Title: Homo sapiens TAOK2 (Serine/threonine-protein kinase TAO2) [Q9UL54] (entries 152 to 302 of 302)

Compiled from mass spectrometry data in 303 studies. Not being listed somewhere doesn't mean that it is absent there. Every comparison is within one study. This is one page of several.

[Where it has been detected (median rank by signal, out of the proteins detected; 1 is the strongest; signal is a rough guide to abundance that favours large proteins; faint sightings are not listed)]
- Ramos cells [no. 4300 of 6700 (2 studies, 4000 to 4500)]
- giant cell tumor of bone cells [no. 4400 of 7000 (1 study)]
- EA.hy926 cells [no. 4600 of 7900 (2 studies, 4300 to 5000)]
- granulosa cells [no. 4000 of 5700 (1 study)]
- A549-ACE2 cells [no. 4200 of 6300 (1 study)]
- cancer-associated fibroblasts [no. 4300 of 6700 (2 studies, 3800 to 4800)]
- breast tumor [no. 4300 of 6700 (1 study)]
- cultured cancer cells [no. 4800 of 8300 (1 study)]
- 22Rv1 cells [no. 4500 of 7300 (1 study)]
- HepG2 cells [no. 4700 of 8000 (8 studies, middle half 3900 to 5000)]
- SH-SY5Y cells [no. 5000 of 9000 (6 studies, 3100 to 5300)]
- ovarian clear cell carcinoma cells [no. 4100 of 6100 (1 study)]
- HT-29 cells [no. 4800 of 8300 (4 studies, 2300 to 6000)]
- LNCaP cells [no. 4700 of 7800 (2 studies, 4500 to 4800)]
- NCI-H660 cells [no. 5100 of 9500 (1 study)]
- Huh7 cells (Homo sapiens with SARS coronavirus) [no. 4300 of 6500 (1 study)]
- bone marrow plasma cells [no. 4100 of 5900 (1 study)]
- induced pluripotent stem cells [no. 4800 of 8000 (7 studies, 3900 to 6200)]
- WM239A cells [no. 4500 of 7200 (1 study)]
- SNU-C5 cells [no. 4800 of 8000 (1 study)]
- H441 cells [no. 4700 of 7700 (2 studies)]
- SNU-C5 cells (Homo sapiens with Escherichia coli) [no. 5100 of 9100 (1 study)]
- KM12C cells [no. 4400 of 6800 (1 study)]
- iPSC-derived microglia [no. 4300 of 6500 (1 study)]
- THP-1 cells [no. 4400 of 6700 (2 studies, 4400 to 4500)]
- HAP1 cells [no. 4700 of 7600 (5 studies, 2600 to 5800)]
- iPSC-derived retinal pigment epithelium [no. 4700 of 7600 (1 study)]
- U2OS cells [no. 4900 of 8000 (5 studies, 4400 to 5800)]
- iPSC-derived neurons [no. 4600 of 6900 (3 studies, 1200 to 4700)]
- PSN1 cells [no. 5200 of 8900 (1 study)]
- KM12SM cells [no. 4600 of 6700 (1 study)]
- iPSC-derived astrocytes (Homo sapiens with JC polyomavirus) [no. 4900 of 7600 (1 study)]
- Merkel cell carcinoma xenograft tumor (Homo sapiens with Mus musculus) [no. 5900 of 11000 (1 study)]
- GSC456 glioblastoma stem cells [no. 4800 of 7000 (1 study)]
- head and neck squamous cell carcinoma tumor [no. 5500 of 9200 (1 study)]
- NCI-H2030 cells [no. 5100 of 7900 (1 study)]
- N/TERT-1 keratinocytes [no. 4800 of 6900 (1 study)]
- RC-K8 cells [no. 5100 of 7800 (1 study)]
- MV4-11 cells [no. 5000 of 7400 (3 studies, 4700 to 5200)]
- MCF10A cells [no. 5000 of 7400 (3 studies, 4300 to 5400)]
- HMy2.C1R cells [no. 5200 of 7700 (1 study)]
- placenta barrier model [no. 5000 of 7200 (1 study)]
- MM.1S cells [no. 5400 of 8300 (1 study)]
- medulloblastoma [no. 5200 of 7700 (2 studies, 4900 to 5500)]
- gastric cancer cell lines [no. 5200 of 7500 (1 study)]
- PC-3 cells [no. 5700 of 9000 (1 study)]
- CD4+ T cells [no. 5300 of 7700 (2 studies, 5100 to 5400)]
- Flp-In 293 cells [no. 5300 of 7700 (1 study)]
- DLD-1 cells [no. 5900 of 9300 (2 studies, 5700 to 6100)]
- medulloblastoma tumor [no. 5600 of 8300 (1 study)]
- A431 cells [no. 5500 of 7900 (1 study)]
- SK-MEL-2 cells [no. 5600 of 8000 (1 study)]
- lymphoma cell lines [no. 6100 of 9100 (1 study)]
- colorectal tumor [no. 7000 of 10000 (1 study)]

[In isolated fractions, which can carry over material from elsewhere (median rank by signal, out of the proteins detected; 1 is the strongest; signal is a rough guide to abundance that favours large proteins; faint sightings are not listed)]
- cerebral cortex, sarkosyl-insoluble fraction [no. 400 of 1800 (1 study)]
- HEK293T cells, REEP5-positive ER membrane vesicles [no. 760 of 3700 (1 study)]
- K562 cells, lysosomal insoluble fraction [no. 790 of 3600 (1 study)]
- fibroblasts, organelles [no. 1700 of 6700 (1 study)]
- fibroblasts, organelles (Homo sapiens with Murine respirovirus) [no. 1700 of 6700 (1 study)]
- angular gyrus, sarkosyl-insoluble fraction [no. 2000 of 7500 (1 study)]

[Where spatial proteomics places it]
- endoplasmic reticulum (UniProt gives cytoplasmic vesicle membrane and cytoplasm) [HEK293 cells, SGBS adipocytes, THP-1 cells]
- microtubule cytoskeleton [HEK293 cells]
- plasma membrane (UniProt gives cytoplasmic vesicle membrane and cytoplasm) [iNeurons]

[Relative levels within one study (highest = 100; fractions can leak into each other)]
- MCF7 cells 100, HCC1937 cells 77, LCC2 cells 75, HCC70 cells 73, down to HCC1954 cells 51
- MDA-MB-453 cells 100, HCC1937 cells 73, BT-549 cells 47, SUM185PE cells 43, down to MDA-MB-468 cells 35
- HT-29 cells 100, induced pluripotent stem cells 63, RKO cells 53
- SUP-B15 cells cell surface 100, SEM cells cell surface 64, TOM-1 cells cell surface 40, BV-173 cells cell surface 26, down to RS4;11 cells cell surface 24
- fractions of neural stem cells: nucleus 100, whole 55, cytosol 46
- MOLM-16 cells 100, K562 cells 52, NOMO-1 cells 45
- fractions of HEK293T cells: REEP5-positive ER membrane vesicles 100, microsomes 33, whole 20

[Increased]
- term vs second trimester gestation, in extracellular vesicles isolated from human amniotic fluid: 4.7x (n=6)
- cortical organoids (IDMA medium) vs undifferentiated iPSCs, in 10-week cortical organoids differentiated from human induced pluripotent stem cells vs human induced pluripotent stem cells (UCLiOO017-A-1 line): 2.2x (n=3)
- cortical organoids (BrainPhys medium) vs undifferentiated iPSCs, in 10-week cortical organoids differentiated from human induced pluripotent stem cells vs human induced pluripotent stem cells (UCLiOO017-A-1 line): 2x (n=3)
- 14 days of differentiation (PBS) vs undifferentiated, in human neural stem cells differentiated in culture for 14 days vs human neural stem cells in culture: 1.9x (n=3)
- indisulam (24 h) vs DMSO, in human HCT116 cells: 2.3x (n=6)
- TSPAN2 overexpression vs CD63 overexpression, in extracellular vesicles from human HEK-293T cells: 1.8x (n=3)
- 50 µM mitragynine (24 h) vs DMSO vehicle, in human HT-29 colorectal adenocarcinoma cells: 1.9x (n=5)
- Ngn2-induced neurons (18 days) vs hiPSCs, in human hiPSC-derived Ngn2-induced neurons vs human hiPSCs: 3.9x (n=2)
- day 12 vs day 0 of neuronal differentiation, in H9 human embryonic stem cells differentiating into induced neurons by NGN2 induction: 1.4x (n=2)
- day 7 of neuronal induction vs undifferentiated iPSCs, in human iPSC-derived cells carrying doxycycline-inducible NGN2, cultured feeder-free: 2.5x (n=3)
- day 14 of neuronal induction vs undifferentiated iPSCs, in human iPSC-derived cells carrying doxycycline-inducible NGN2, cultured feeder-free: 3.1x (n=3)
- day 7 of neuronal differentiation vs undifferentiated iPSCs, in human KOLF2.1J iPSCs differentiated into neurons in culture: 2.1x (n=5)
- day 10 of neuronal differentiation vs undifferentiated iPSCs, in human KOLF2.1J iPSCs differentiated into neurons in culture: 3.2x (n=5)
- day 14 of neuronal differentiation vs undifferentiated iPSCs, in human KOLF2.1J iPSCs differentiated into neurons in culture: 3.7x (n=5)
- day 21 of neuronal differentiation vs undifferentiated iPSCs, in human KOLF2.1J iPSCs differentiated into neurons in culture: 4.3x (n=5)
- day 28 of neuronal differentiation vs undifferentiated iPSCs, in human KOLF2.1J iPSCs differentiated into neurons in culture: 4.5x (n=5)
- day 4 of differentiation vs day 0 iPSCs, in human Ff-I01 iPSCs differentiated into hepatocyte-like cells in 2D culture: 1.4x (n=2)
- day 7 of differentiation vs day 0 iPSCs, in human Ff-I01 iPSCs differentiated into hepatocyte-like cells in 2D culture: 1.8x (n=3)
- day 9 of differentiation vs day 0 iPSCs, in human Ff-I01 iPSCs differentiated into hepatocyte-like cells in 2D culture: 1.8x (n=3)
- day 11 of differentiation vs day 0 iPSCs, in human Ff-I01 iPSCs differentiated into hepatocyte-like cells in 2D culture: 1.7x (n=3); this study has 3 more such comparisons
- pitavastatin (24 h) vs DMSO, in BRAF-inhibitor resistant cells, in human K029A melanoma cells: 1.3x (n=3)
- day 15 of differentiation vs day 0, wild type, in human LUHMES cells differentiated towards neurons in culture: quantified only in WT day 15 (n=3)
- palbociclib (7 days) vs DMSO, in serum-containing medium, in human MDA-MB-231 breast cancer cells: 1.6x (n=2)
- palbociclib (7 days) vs DMSO, serum-free medium for the last 24 h, in human MDA-MB-231 breast cancer cells: 1.5x (n=3)
- IGF1 supplementation vs none, day 5 of differentiation, in primary human myotubes differentiated in culture from skeletal muscle myoblasts in serum-free medium: 3x (n=4)
- doxycycline-induced EWSR1-FLI1 knockdown vs untreated, in human RD-ES Ewing sarcoma cells with doxycycline-inducible EWSR1-FLI1 shRNA: 1.6x (n=3)
- day 18 vs day 0 of neuronal induction, 3D culture, in human ReNcell neural stem cells differentiated into neurons: 1.3x (n=2)
- palbociclib alone (enlarged) vs palbociclib plus Torin1 for 6 days, in human RPE1 cells arrested in G1 with palbociclib: 1.5x (n=3)
- 500 nM decitabine vs untreated, in human SKOV3-IP1 ovarian cancer cells: 1.8x (n=3)
- SW620 vs SW480 cells, in human SW620 colorectal adenocarcinoma cells vs human SW480 colorectal adenocarcinoma cells: 1.3x (n=3)

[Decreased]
- CR-1-31-B (10 nM, 36 h) vs DMSO, in human A375 melanoma cells: 2.4x (n=4)
- SARS-CoV-2 infection vs mock, in primary human brain astrocytes cultured from healthy cortical tissue: 1.3x (n=3)
- vaccinia virus infection (18 h) vs mock, in human HFFF-TERT fibroblasts, cell-surface glycoprotein enrichment: 1.9x (n=2)
- PHD2 and GSTP1 double knockout vs control, in human HT29 colorectal cancer cells: 1.9x (n=3)
- DMAG-17 (3 days) vs untreated, in proliferative early-passage human IMR90 lung fibroblasts: 2.1x (n=3)
- iPSC 201B7 vs parental dermal fibroblasts, in human induced pluripotent stem cells 201B7 vs human dermal fibroblasts HDF1388 in culture: 1.5x (n=3)
- chronic BRAF-inhibitor resistant vs parental, both DMSO-treated, in human K029A melanoma cells: 1.9x (n=3)
- CDS2 knockout vs control sgRNA, in human K562 leukemia cells: 1.6x (n=4)
- MALAT1 knockdown vs negative control, in human LM3 hepatocellular carcinoma cells: quantified only in control (n=3)
- co-culture with neural progenitor cells vs spheroids alone, in human MCF-7 breast cancer cells FACS-sorted from 3D spheroids: 1.4x (n=4)
- tamoxifen-resistant (TAMR) vs parental, both serum-starved and unstimulated, in human MCF7 breast cancer cells: 1.5x (n=3)
- day 10 vs day 1 of differentiation, with IGF1, in primary human myotubes differentiated in culture from skeletal muscle myoblasts in serum-free medium: 1.8x (n=4)
- 5 uM brequinar (7 days) vs DMSO, in human PaTu-8902 pancreatic cancer cells: 1.5x (n=3)
- prostratin vs untreated, in human U1 promonocytic cells latently infected with HIV-1: 1.3x (n=3)

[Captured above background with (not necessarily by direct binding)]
- TurboID-TMEM120A vs TurboID-NES, in streptavidin pull-downs from ER membrane fractions of human HEK293T cells treated with oleic acid: 4.2x (n=3)
- PRICKLE2 miniTurboID vs miniTurboID alone, in streptavidin pull-downs of biotinylated proteins from human HEK293 T-REx cells expressing miniTurboID-V5: 3.2x (n=5)
- PRICKLE3 miniTurboID vs miniTurboID alone, in streptavidin pull-downs of biotinylated proteins from human HEK293 T-REx cells expressing miniTurboID-V5: 3.4x (n=5)
- MFN2 pull-down vs IgG control pull-down, in wild-type cells, in anti-MFN2 immunoprecipitations from human MShef11 embryonic stem cells vs anti-IgG control immunoprecipitations from human MShef11 embryonic stem cells: 8.3x (n=3)
- poly(I:C) vs poly(C), in nucleic acid affinity pull-downs from lysates of human THP-1 cells: 22x (n=4)
- G3BP1-APEX vs NES-APEX pull-down, both with DMSO and arsenate stress, in streptavidin pull-downs of APEX-biotinylated proteins from tetracycline-induced human U2OS cells under sodium arsenate stress: 2.2x (n=3)

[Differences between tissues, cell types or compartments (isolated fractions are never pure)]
- cancer-associated fibroblasts vs cancer cell lines, in Homo sapiens: 4x higher (n=3)
- fibroblasts vs iPSCs, in Homo sapiens: 1.3x higher (n=3)
- microsomes vs cell lysate, in human HEK293T cells expressing cleavable epitope-tagged REEP5: 1.5x higher (n=3)
- hepatic stellate cells vs hepatocytes, in Homo sapiens: quantified only in Stellate cells (n=3)
- HT-29 cells vs iPSCs, in Homo sapiens: 1.6x higher (n=3)
- 100,000 g pellet vs 10,000 g pellet, in extracellular vesicles from conditioned medium of human Jurkat cells: 13x higher (n=3)
- nucleus vs whole cell input, in human neural stem cells: 1.8x higher (n=4)
- nucleus vs cytosol, in human neural stem cells: 2.1x higher (n=4)
- small extracellular vesicles vs cell lysate, in human SW620 colorectal cancer cells: 1.8x lower (n=3)

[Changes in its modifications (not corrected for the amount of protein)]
- S473 phosphorylation (Q9UL54): long-term oestrogen deprivation (LTED) vs estradiol-supplemented wild type, in human MCF7 breast cancer cells: 6.3x higher (n=3)
- S486 phosphorylation (Q9UL54): vvDD-IL2 vaccinia virus infection vs mock, in human PANC-1 pancreatic carcinoma cells: 2.4x higher (n=4)
- S656 phosphorylation (Q9UL54): 10% serum (10 min) vs untreated, in human BT-474 cells: 5.2x lower (n=4)
- S656 phosphorylation (Q9UL54): 10% serum (10 min) vs untreated, in human cardiac myocytes (HCM) in culture: 2.2x lower (n=4)
- S656 phosphorylation (Q9UL54): 10% serum (10 min) vs untreated, in human ML-1 cells: 2x lower (n=4)
- S656 phosphorylation (Q9UL54): LB-100 (4 µM, 12 h) vs untreated, in human SW-480 colorectal adenocarcinoma cells: 1.9x higher (n=4)
- S777 phosphorylation (Q9UL54): 10% serum (10 min) vs untreated, in human BT-474 cells: 84x higher (n=4)
- S777 phosphorylation (Q9UL54): 10% serum (10 min) vs untreated, in human cardiac myocytes (HCM) in culture: 180x higher (n=4)
- S777 phosphorylation (Q9UL54): 10% serum (10 min) vs untreated, in human HepG2 cells: 2x higher (n=4)
- S777 phosphorylation (Q9UL54): 10% serum (10 min) vs untreated, in human ML-1 cells: 240x higher (n=4)
- S777 phosphorylation (Q9UL54): SCF (8 min) vs untreated, in human skin-derived mast cells cultured from skin: quantified only in SCF 8 min (n=3)
- S777 phosphorylation (Q9UL54): SCF (30 min) vs untreated, in human skin-derived mast cells cultured from skin: quantified only in SCF 30 min (n=3)
- S777 phosphorylation (Q9UL54): SCF (8 min) vs untreated, in human skin-derived mast cells cultured from foreskin tissue: quantified only in SCF 8 min (n=3)
- S777 phosphorylation (Q9UL54): SCF (30 min) vs untreated, in human skin-derived mast cells cultured from foreskin tissue: quantified only in SCF 30 min (n=3)
- S827 phosphorylation (Q9UL54): 10% serum (10 min) vs untreated, in human cardiac myocytes (HCM) in culture: 4.8x higher (n=4)
- S827 phosphorylation (Q9UL54): 10% serum (10 min) vs untreated, in human DLD-1 cells: 1.7x higher (n=4)
- S9 phosphorylation (Q9UL54): HBSS starvation (1 h) vs fed DMEM, in human A549 cells: 2.1x higher (n=6)
- S9 phosphorylation (Q9UL54): 30 min anti-IgM stimulation vs unstimulated, both with DMSO solvent, in human BL-2 Burkitt lymphoma cells: 2.5x higher (n=2)
- S9 phosphorylation (Q9UL54): 10% serum (10 min) vs untreated, in human DLD-1 cells: 2.3x higher (n=4)
- S9 phosphorylation (Q9UL54): 10% serum (10 min) vs untreated, in human HaCaT cells: 3.4x higher (n=4)
- S9 phosphorylation (Q9UL54): 10% serum (10 min) vs untreated, in human ML-1 cells: 1.9x higher (n=4)
- T471 and/or S473 phosphorylation (Q9UL54): vvDD-IL2 vaccinia virus infection vs mock, in human PANC-1 pancreatic carcinoma cells: 4.1x higher (n=4)